Aedes aegypti 5571564, 40S ribosomal protein S15/S22

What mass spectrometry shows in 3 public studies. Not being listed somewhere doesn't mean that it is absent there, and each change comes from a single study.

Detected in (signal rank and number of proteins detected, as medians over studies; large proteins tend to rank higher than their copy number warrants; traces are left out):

* Aag-2 cells (Aedes aegypti with Chikungunya virus): rank 75 of 1300 (1 study)
* Aag-2 cells: rank 92 of 1400 (1 study)
* embryo (Aedes aegypti with Wolbachia pipientis): rank 240 of 1000 (1 study)
* adult female: rank 180 of 450 (1 study)
* larva: rank 320 of 860 (1 study)
* testis (Aedes aegypti with Wolbachia pipientis): rank 640 of 2400 (1 study)